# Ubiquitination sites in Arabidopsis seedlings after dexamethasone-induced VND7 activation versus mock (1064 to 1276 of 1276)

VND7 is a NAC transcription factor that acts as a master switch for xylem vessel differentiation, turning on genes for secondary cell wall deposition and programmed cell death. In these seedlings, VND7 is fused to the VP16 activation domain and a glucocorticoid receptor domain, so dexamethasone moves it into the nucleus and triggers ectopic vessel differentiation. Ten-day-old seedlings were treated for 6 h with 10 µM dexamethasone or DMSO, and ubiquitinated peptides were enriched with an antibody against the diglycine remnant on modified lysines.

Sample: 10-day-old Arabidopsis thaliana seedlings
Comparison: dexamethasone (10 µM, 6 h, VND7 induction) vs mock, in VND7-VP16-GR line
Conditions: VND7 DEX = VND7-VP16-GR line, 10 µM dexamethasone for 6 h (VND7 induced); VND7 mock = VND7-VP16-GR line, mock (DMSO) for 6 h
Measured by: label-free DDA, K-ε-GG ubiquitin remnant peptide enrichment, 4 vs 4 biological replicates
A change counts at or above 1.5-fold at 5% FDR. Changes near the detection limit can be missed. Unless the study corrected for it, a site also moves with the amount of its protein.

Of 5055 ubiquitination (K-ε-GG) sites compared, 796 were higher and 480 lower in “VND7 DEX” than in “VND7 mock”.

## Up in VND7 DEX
Gene	Site	Protein id	Protein	Factor
RGP2	K359	Q9LFW1	UDP-arabinopyranose mutase 2	2x
At5g04550	K593	AT5G04550	Protein of unknown function (DUF668)	2x
ECT2	K35	Q9LJE5	YTH domain-containing protein ECT2	2x
At2g04520	K94	AT2G04520	Nucleic acid-binding, OB-fold-like protein	2x
At2g04520	K56	AT2G04520	Nucleic acid-binding, OB-fold-like protein	2x
HSP70-3	K563	O65719	Heat shock 70 kDa protein 3	2x
At2g01600	K175	Q8LBH2	Putative clathrin assembly protein At2g01600	2x
PAD1	K53	P30186	Proteasome subunit alpha type-7-A	2x
At4g16070	K39	AT4G16070	Mono-/di-acylglycerol lipase, N-terminal	1.9x
EXA1	K1145	Q9FMM3	Protein ESSENTIAL FOR POTEXVIRUS ACCUMULATION 1	1.9x
SAHH2	K190	Q9LK36	Adenosylhomocysteinase 2	1.9x
UGD2	K99	Q9LIA8	UDP-glucose 6-dehydrogenase 2	1.9x
ARAC5	K98	Q38937	Rac-like GTP-binding protein ARAC5	1.9x
At1g16180	K319	AT1G16180	Serinc-domain containing serine and sphingolipid biosynthesis protein	1.9x
UPL2	K2008	Q8H0T4	E3 ubiquitin-protein ligase UPL2	1.9x
At3g22845	K159	Q9LIL4	Transmembrane emp24 domain-containing protein p24beta3	1.9x
At5g16730	K778	Q9LFE4	WEB family protein At5g16730, chloroplastic	1.9x
KLCR1	K549	O81629	Protein KINESIN LIGHT CHAIN-RELATED 1	1.9x
At4g34450	K318	Q0WW26	Coatomer subunit gamma	1.9x
UPL2	K2763	Q8H0T4	E3 ubiquitin-protein ligase UPL2	1.9x
RPN10	K57	P55034	26S proteasome non-ATPase regulatory subunit 4 homolog	1.9x
At5g12310	K213	AT5G12310	RING/U-box superfamily protein	1.9x
BI-1	K23	Q9LD45	Bax inhibitor 1	1.9x
ADF4	K15	Q9ZSK3	Actin-depolymerizing factor 4	1.9x
CBF5	K10	Q9LD90	H/ACA ribonucleoprotein complex subunit 4	1.9x
At1g56110	K399	AT1G56110	homolog of nucleolar protein NOP56	1.9x
At4g34450	K7	Q0WW26	Coatomer subunit gamma	1.9x
PLP1	K404	O23179	Patatin-like protein 1	1.9x
RBG8	K70	Q03251	Glycine-rich RNA-binding protein 8	1.9x
B'ETA	K41	Q9LU89	Serine/threonine protein phosphatase 2A 59 kDa regulatory subunit B' eta isoform	1.9x
At3g06530	K851	Q9C8Z4	Uncharacterized protein At3g06530	1.9x
UBC25	K327	Q9LUQ5	Probable ubiquitin-conjugating enzyme E2 25	1.9x
HDT2	K15	Q56WH4	Histone deacetylase HDT2	1.9x
AT3G58110.1	K364	AT3G58110.1	unknown protein	1.9x
AP4M	K27	Q9SB50	AP-4 complex subunit mu	1.9x
NOP5-1	K36	O04658	Probable nucleolar protein 5-1	1.9x
BSK7	K105	F4I3M3	Serine/threonine-protein kinase BSK7	1.9x
At2g32240	K390	AT2G32240	FUNCTIONS IN: molecular_function unknown	1.9x
RPS12A	K139	Q9S9P1	Small ribosomal subunit protein eS12z	1.9x
RPN10	K257	P55034	26S proteasome non-ATPase regulatory subunit 4 homolog	1.9x
At3g54290	K23	AT3G54290	FUNCTIONS IN: molecular_function unknown	1.9x
RPS10B	K97	Q9FFS8	Small ribosomal subunit protein eS10y	1.9x
DDI1	K171	Q1EBV4	Protein DNA-DAMAGE INDUCIBLE 1	1.9x
At2g04520	K104	AT2G04520	Nucleic acid-binding, OB-fold-like protein	1.9x
DDI1	K152	Q1EBV4	Protein DNA-DAMAGE INDUCIBLE 1	1.9x
AT5G25757.1	K305	AT5G25757.1	RNA polymerase I-associated factor PAF67	1.9x
At5g40450	K2752	AT5G40450	unknown protein	1.9x
RPSaA	K170	Q08682	Small ribosomal subunit protein uS2z	1.9x
SMT3	K46	Q94JS4	24-methylenesterol C-methyltransferase 3	1.8x
FIB1	K189	Q9FEF8	rRNA 2'-O-methyltransferase fibrillarin 1	1.8x
URGT3	K341	Q9FIH5	UDP-rhamnose/UDP-galactose transporter 3	1.8x
VHA-a3	K97	Q8W4S4	V-type proton ATPase subunit a3	1.8x
LA1	K255	Q93ZV7	La protein 1	1.8x
UPL3	K1553	Q6WWW4	E3 ubiquitin-protein ligase UPL3	1.8x
SYP71	K193	Q9SF29	Syntaxin-71	1.8x
At3g61260	K171	Q9M2D8	Uncharacterized protein At3g61260	1.8x
ERD10	K6	P42759	Dehydrin ERD10	1.8x
PATL1	K304	Q56WK6	Patellin-1	1.8x
At5g40450	K1986	AT5G40450	unknown protein	1.8x
FIB1	K85	Q9FEF8	rRNA 2'-O-methyltransferase fibrillarin 1	1.8x
PATL5	K279	Q9M0R2	Patellin-5	1.8x
SAMDC1	K203	Q96286	S-adenosylmethionine decarboxylase proenzyme 1	1.8x
CHMP1B	K200	Q9SSM4	ESCRT-related protein CHMP1B	1.8x
AT1G45688.1	K81	AT1G45688.1	unknown protein	1.8x
TOL1	K39	Q9LFL3	TOM1-like protein 1	1.8x
PCAP1	K187	Q96262	Plasma membrane-associated cation-binding protein 1	1.8x
At5g12120	K196	AT5G12120	Ubiquitin-associated/translation elongation factor EF1B protein	1.8x
RPN10	K40	P55034	26S proteasome non-ATPase regulatory subunit 4 homolog	1.8x
PATL6	K126	Q9SCU1	Patellin-6	1.8x
PTI11	K35	Q8H1G6	PTI1-like tyrosine-protein kinase 1	1.8x
At3g22520	K230	AT3G22520	unknown protein	1.8x
UXS2	K94	Q9LZI2	UDP-glucuronic acid decarboxylase 2	1.8x
At1g17620	K232	AT1G17620	Late embryogenesis abundant (LEA) hydroxyproline-rich glycoprotein family	1.8x
NRPB1	K1267	P18616	DNA-directed RNA polymerase II subunit RPB1	1.8x
CCH	K110	O82089	Copper transport protein CCH	1.8x
CBR1	K98	Q9ZNT1	NADH--cytochrome b5 reductase 1	1.8x
At5g23890	K158	AT5G23890	LOCATED IN: mitochondrion, chloroplast thylakoid membrane, chloroplast, plastid, chloroplast envelope	1.8x
GRF2	K253	Q01525	14-3-3-like protein GF14 omega	1.8x
PAG1	K240	O23715	Proteasome subunit alpha type-3	1.8x
At1g55840	K10	AT1G55840	Sec14p-like phosphatidylinositol transfer family protein	1.8x
At2g32240	K435	AT2G32240	FUNCTIONS IN: molecular_function unknown	1.8x
TOL1	K8	Q9LFL3	TOM1-like protein 1	1.8x
PCAP1	K173	Q96262	Plasma membrane-associated cation-binding protein 1	1.8x
UBP12	K662	Q9FPT1	Ubiquitin C-terminal hydrolase 12	1.8x
At1g19110	K692	AT1G19110	inter-alpha-trypsin inhibitor heavy chain-related	1.8x
HMGB2	K71	O49596	High mobility group B protein 2	1.7x
VHA-a2	K277	Q9SJT7	V-type proton ATPase subunit a2	1.7x
At2g01070	K477	AT2G01070	Lung seven transmembrane receptor family protein	1.7x
At1g66940	K329	AT1G66940	protein kinase-related	1.7x
TOL1	K400	Q9LFL3	TOM1-like protein 1	1.7x
UGD2	K132	Q9LIA8	UDP-glucose 6-dehydrogenase 2	1.7x
At5g40450	K1268	AT5G40450	unknown protein	1.7x
At3g19950	K193	Q8LPN7	E3 ubiquitin-protein ligase RING1-like	1.7x
PIP1-2	K4	Q06611	Aquaporin PIP1-2	1.7x
AT1G04530.1	K256	AT1G04530.1	Tetratricopeptide repeat (TPR)-like superfamily protein	1.7x
At5g14540	K46	AT5G14540	Protein of unknown function (DUF1421)	1.7x
At2g39960	K181	P58684	Signal peptidase complex subunit 2	1.7x
AKR2A	K7	Q9SAR5	Ankyrin repeat domain-containing protein 2A	1.7x
CCH	K76	O82089	Copper transport protein CCH	1.7x
RPT2A	K94	Q9SZD4	26S proteasome regulatory subunit 4 homolog A	1.7x
UPL2	K3322	Q8H0T4	E3 ubiquitin-protein ligase UPL2	1.7x
UBL5	K17	Q9FGZ9	Ubiquitin-like protein 5	1.7x
At4g26650	K7	AT4G26650	RNA-binding (RRM/RBD/RNP motifs) family protein	1.7x
At2g34250	K396	AT2G34250	SecY protein transport family protein	1.7x
OCT5	K270	Q9SAK7	Organic cation/carnitine transporter 5	1.7x
AL2	K227	Q9SRM4	PHD finger protein ALFIN-LIKE 2	1.7x
At2g15860	K16	AT2G15860	unknown protein	1.7x
At1g09640	K227	O04487	Probable elongation factor 1-gamma 1	1.7x
AKR2B	K74	Q29Q26	Ankyrin repeat domain-containing protein 2B	1.7x
At4g35320	K100	AT4G35320	unknown protein	1.7x
At1g52740	K130	Q9C944	Probable histone H2A variant 3	1.7x
TAF15B	K265	Q94KD0	Transcription initiation factor TFIID subunit 15b	1.7x
NCL	K353	Q8L636	Sodium/calcium exchanger NCL	1.7x
CAN1	K43	F4IZC5	Staphylococcal-like nuclease CAN1	1.7x
At4g08455	K241	Q6DBN1	BTB/POZ domain-containing protein At4g08455	1.7x
VHA-a2	K127	Q9SJT7	V-type proton ATPase subunit a2	1.7x
FER	K846	Q9SCZ4	Receptor-like protein kinase FERONIA	1.7x
PUX9	K359	Q4V3D3	Plant UBX domain-containing protein 9	1.7x
ASG2	K496	Q94BQ3	Protein ALTERED SEED GERMINATION 2	1.7x
FAD2	K28	P46313	Delta(12)-fatty-acid desaturase	1.7x
BBR	K273	Q9LT17	E3 ubiquitin ligase BIG BROTHER-related	1.7x
CXXS1	K102	Q8LDI5	Thioredoxin-like protein CXXS1	1.6x
AUG4	K120	Q8GYM3	AUGMIN subunit 4	1.6x
MBS2	K72	Q9FFD8	Protein METHYLENE BLUE SENSITIVITY 2	1.6x
At2g21390	K411	Q9SJT9	Coatomer subunit alpha-2	1.6x
CDC48A	K214	P54609	Cell division control protein 48 homolog A	1.6x
AAE6	K412	Q9FFE9	Probable acyl-activating enzyme 6	1.6x
AT4G22710.1	K493	AT4G22710.1	cytochrome P450, family 706, subfamily A, polypeptide 2	1.6x
At3g05900	K576	AT3G05900	neurofilament protein-related	1.6x
PATL3	K443	Q56Z59	Patellin-3	1.6x
UEV1B	K150	Q9CAB6	Ubiquitin-conjugating enzyme E2 variant 1B	1.6x
RABE1D	K136	Q9LZD4	Ras-related protein RABE1d	1.6x
SEOB	K689	Q9SS87	Protein SIEVE ELEMENT OCCLUSION B	1.6x
DDI1	K228	Q1EBV4	Protein DNA-DAMAGE INDUCIBLE 1	1.6x
WEB1	K711	O48724	Protein WEAK CHLOROPLAST MOVEMENT UNDER BLUE LIGHT 1	1.6x
KCS9	K350	Q9SIX1	3-ketoacyl-CoA synthase 9	1.6x
CAM6	K87	Q03509	Calmodulin-6	1.6x
ACT	K239	Q9FNP9	Agmatine coumaroyltransferase	1.6x
NAC083	K202	Q9FY93	NAC domain-containing protein 83	1.6x
HSP70-3	K567	O65719	Heat shock 70 kDa protein 3	1.6x
SAP1	K155	Q6NNI8	Zinc finger A20 and AN1 domain-containing stress-associated protein 1	1.6x
At1g13930	K64	Q9XI93	Nodulin-related protein 2	1.6x
At3g59110	K206	AT3G59110	Protein kinase superfamily protein	1.6x
ACLA-1	K86	Q9SGY2	ATP-citrate synthase alpha chain protein 1	1.6x
AT5G47020.1	K1014	AT5G47020.1	unknown protein	1.6x
CCH	K117	O82089	Copper transport protein CCH	1.6x
PNG1	K86	Q9FGY9	Peptide-N(4)-(N-acetyl-beta-glucosaminyl)asparagine amidase	1.6x
RGP5	K304	Q9FFD2	Probable UDP-arabinopyranose mutase 5	1.6x
HMGB3	K61	P93047	High mobility group B protein 3	1.6x
UEV1A	K7	Q93YP0	Ubiquitin-conjugating enzyme E2 variant 1A	1.6x
AT3G49800.1	K339	AT3G49800.1	BSD domain-containing protein	1.6x
HRD1A	K485	Q9LW77	ERAD-associated E3 ubiquitin-protein ligase HRD1A	1.6x
At2g34250	K412	AT2G34250	SecY protein transport family protein	1.6x
PLC2	K266	Q39033	Phosphoinositide phospholipase C 2	1.5x
OPT3	K5	O23482	Oligopeptide transporter 3	1.5x
DDB1A	K198	Q9M0V3	DNA damage-binding protein 1a	1.5x
At3g19553	K381	Q9LH39	Probable polyamine transporter At3g19553	1.5x
ACA8	K320	Q9LF79	Calcium-transporting ATPase 8, plasma membrane-type	1.5x
GRDP1	K311	Q9ZQ47	Glycine-rich domain-containing protein 1	1.5x
SMT1	K234	Q9LM02	Cycloartenol-C-24-methyltransferase	1.5x
At5g05010	K44	Q93Y22	Coatomer subunit delta	1.5x
At3g54290	K89	AT3G54290	FUNCTIONS IN: molecular_function unknown	1.5x
At2g32240	K1254	AT2G32240	FUNCTIONS IN: molecular_function unknown	1.5x
SPP	K340	O81062	Signal peptide peptidase	1.5x

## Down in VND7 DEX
Gene name	Site	Protein id	Protein name	Factor
CHI3	K97	Q8VZW3	Probable chalcone--flavanone isomerase 3	1.6x
At1g01630	K84	AT1G01630	Sec14p-like phosphatidylinositol transfer family protein	1.6x
UBC27	K132	Q9FI61	Ubiquitin-conjugating enzyme E2 27	1.6x
ATL6	K231	Q8RXX9	E3 ubiquitin-protein ligase ATL6	1.6x
ABCG36	K492	Q9XIE2	ABC transporter G family member 36	1.6x
HSP90-2	K517	P55737	Heat shock protein 90-2	1.6x
GSTU19	K197	Q9ZRW8	Glutathione S-transferase U19	1.6x
ASNAP2	K218	Q9SPE6	Alpha-soluble NSF attachment protein 2	1.6x
At3g18430	K114	AT3G18430	Calcium-binding EF-hand family protein	1.6x
HSP70-1	K334	P22953	Heat shock 70 kDa protein 1	1.6x
VPS9A	K107	Q9LT31	Vacuolar protein sorting-associated protein 9A	1.6x
At1g48090	K298	AT1G48090	calcium-dependent lipid-binding family protein	1.6x
HSP90-2	K449	P55737	Heat shock protein 90-2	1.6x
GRF9	K83	Q96299	14-3-3-like protein GF14 mu	1.6x
MOCS3	K317	Q9ZNW0	Adenylyltransferase and sulfurtransferase MOCS3	1.6x
UBA1	K172	P93028	Ubiquitin-activating enzyme E1 1	1.6x
FAO3	K321	Q9LW56	Long-chain-alcohol oxidase FAO3	1.6x
MS1	K678	O50008	5-methyltetrahydropteroyltriglutamate--homocysteine methyltransferase 1	1.6x
PFP-ALPHA1	K118	Q9SYP2	Pyrophosphate--fructose 6-phosphate 1-phosphotransferase subunit alpha 1	1.6x
At3g57890	K330	AT3G57890	Tubulin binding cofactor C domain-containing protein	1.6x
At3g55240	K84	AT3G55240	Plant protein 1589 of unknown function	1.6x
CYP83B1	K88	O65782	Cytochrome P450 83B1	1.6x
GSTU8	K209	Q9SR36	Glutathione S-transferase U8	1.6x
ALDH2C4	K5	Q56YU0	Aldehyde dehydrogenase family 2 member C4	1.6x
UBA1	K813	P93028	Ubiquitin-activating enzyme E1 1	1.6x
GSTF9	K36	O80852	Glutathione S-transferase F9	1.6x
ACO1	K76	Q42560	Aconitate hydratase 1	1.5x
FBA2	K149	Q944G9	Fructose-bisphosphate aldolase 2, chloroplastic	1.5x
MIK2	K998	Q8VZG8	MDIS1-interacting receptor like kinase 2	1.5x
At4g23670	K14	AT4G23670	MLP-like protein 328	1.5x
ABCG36	K102	Q9XIE2	ABC transporter G family member 36	1.5x
PBP1	K11	O04314	PYK10-binding protein 1	1.5x
At1g68300	K89	AT1G68300	Adenine nucleotide alpha hydrolases-like superfamily protein	1.5x
At4g23670	K65	AT4G23670	Polyketide cyclase/dehydrase and lipid transport superfamily protein	1.5x
MS1	K286	O50008	5-methyltetrahydropteroyltriglutamate--homocysteine methyltransferase 1	1.5x
RLK902	K315	Q9LVI6	Probable inactive receptor kinase RLK902	1.5x
AAE3	K476	Q9SMT7	Oxalate--CoA ligase	1.5x
CESA1	K443	O48946	Cellulose synthase A catalytic subunit 1 [UDP-forming]	1.5x
At1g52320	K400	AT1G52320	unknown protein	1.5x
PPC2	K727	Q5GM68	Phosphoenolpyruvate carboxylase 2	1.5x
ACT2	K63	Q96292	Actin-2	1.5x
AVT3C	K29	Q9SVG0	Amino acid transporter AVT3C	1.5x
OEP64	K284	Q9LVH5	Outer envelope protein 64, chloroplastic	1.5x
At2g46630	K196	AT2G46630	unknown protein	1.5x
PAB4	K324	O22173	Polyadenylate-binding protein 4	1.5x
HSP90-2	K456	P55737	Heat shock protein 90-2	1.5x
TIL	K139	Q9FGT8	Temperature-induced lipocalin-1	1.5x
GLO1	K230	Q9LRR9	Glycolate oxidase 1	1.5x
HSP70-15	K524	F4HQD4	Heat shock 70 kDa protein 15	1.5x